== Small molecules identified in cell pellets of Pseudomonas aeruginosa clinical isolates grown in LB ==

Clinical isolates of the opportunistic pathogen Pseudomonas aeruginosa were grown planktonically in rich LB broth to early stationary phase. Their cell pellets were extracted with methanol and analysed by reversed-phase LC-MS in positive ion mode. The isolates differ in virulence, measured as killing of Galleria mellonella wax moth larvae, and in how they form biofilms. Pseudomonas regulates much of its virulence through small secondary metabolites such as alkyl quinolone and acyl-homoserine lactone quorum-sensing signals.

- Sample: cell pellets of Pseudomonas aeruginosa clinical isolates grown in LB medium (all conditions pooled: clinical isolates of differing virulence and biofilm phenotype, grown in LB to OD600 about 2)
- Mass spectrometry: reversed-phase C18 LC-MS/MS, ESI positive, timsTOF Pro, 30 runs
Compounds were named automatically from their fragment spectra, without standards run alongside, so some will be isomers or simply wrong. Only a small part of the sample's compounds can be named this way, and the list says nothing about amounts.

compound	runs_seen_in
cyclo(Tyr-Pro)	30/30
Methionine	30/30
Phenylalanine	30/30
Spermidine	30/30
Tryptophan	30/30
Tyrosine	30/30
Tyrosyl-proline	30/30
Valylproline	30/30
Anthranilic acid	28/30
Citrulline	28/30
Choline	27/30
HHQ	27/30
Kynurenine	27/30
Phe-C10:0	25/30
6-Hydroxynicotinic acid	24/30
Glu-Tyr	24/30
Histidine	24/30
Glutamic acid	23/30
N-Formylkynurenine	23/30
Glycyl-Valine	21/30
pyroGlu-Pro	20/30
gamma-Glutamylmethionine	16/30
Methionine sulfoxide	16/30
Nicotinamide	16/30
Arginine	13/30
Nicotinic acid	13/30
Valylphenylalanine	13/30
3-Oxo-C12 homoserine lactone	12/30
Cyclo(His-Pro)	12/30
Phe-C8:0	12/30
Urocanic acid	12/30
Val-Glu	12/30
C10:0 N-Acyl arginine	10/30
2-Heptyl-3-hydroxy-4(1H)-quinolone	9/30
Ala-Pro-Lys	9/30
Pyroglutamylvaline	9/30
Thr-Phe	8/30
Pantothenic acid	6/30
Val-Tyr	6/30
Adenine	5/30
Adenosine	5/30
S-Adenosylhomocysteine	5/30
2-Nonylquinolin-4(1H)-one	4/30
Proline	4/30
Serylphenylalanine	4/30
Val-Pro-Pro	3/30
C10:0 N-Acyl tyrosine	2/30
Phe-Phe	2/30

Several quorum-sensing molecules were identified: the alkyl quinolones HHQ, 2-heptyl-3-hydroxy-4(1H)-quinolone (the Pseudomonas quinolone signal) and 2-nonylquinolin-4(1H)-one, along with 3-oxo-C12 homoserine lactone. The quinolone precursor anthranilic acid was found, as were kynurenine and N-formylkynurenine, which lie on the tryptophan-degradation route P. aeruginosa uses to make anthranilate. The many short peptides and free amino acids may partly come from the tryptone in LB rather than from bacterial metabolism, and quorum-sensing products vary widely between isolates.